# purK (N5-carboxyaminoimidazole ribonucleotide synthase), Pseudomonas aeruginosa

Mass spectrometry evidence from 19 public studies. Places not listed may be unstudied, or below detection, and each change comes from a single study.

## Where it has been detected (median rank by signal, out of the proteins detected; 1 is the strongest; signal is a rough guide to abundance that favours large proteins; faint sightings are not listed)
* pellicle biofilm: no. 200 of 1800 (1 study)
* cultured cells (Pseudomonas aeruginosa with Pseudomonas phage phiKZ): no. 550 of 3000 (2 studies, 500 to 610)
* cultured cells (Pseudomonas aeruginosa with Pseudomonas phage WCHPA-P1): no. 700 of 3400 (1 study)
* cultured cells: no. 630 of 2800 (15 studies, middle half 560 to 850)
* intracellular in epithelial cells (Pseudomonas aeruginosa with Homo sapiens): no. 1000 of 4200 (1 study)

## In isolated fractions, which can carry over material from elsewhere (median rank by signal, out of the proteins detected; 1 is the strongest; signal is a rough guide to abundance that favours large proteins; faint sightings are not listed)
* cultured cells, soluble fraction: no. 500 of 2200 (1 study)
* cultured cells, membranes: no. 1100 of 3600 (1 study)

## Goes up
* oxaborole-resistant mutant 7 vs wild type, in Pseudomonas aeruginosa cultured in LB medium to early stationary phase: 1.5× (n=4)
* oxaborole-resistant mutant 10 vs wild type, in Pseudomonas aeruginosa cultured in LB medium to early stationary phase: 1.6× (n=4)
* oxaborole-resistant mutant 11 vs wild type, in Pseudomonas aeruginosa cultured in LB medium to early stationary phase: 1.6× (n=4)
* nutrient-replete growth vs 48 h nitrogen starvation, in Pseudomonas aeruginosa UCBPP-PA14 cells in MOPS minimal medium: 1.6× (n=4)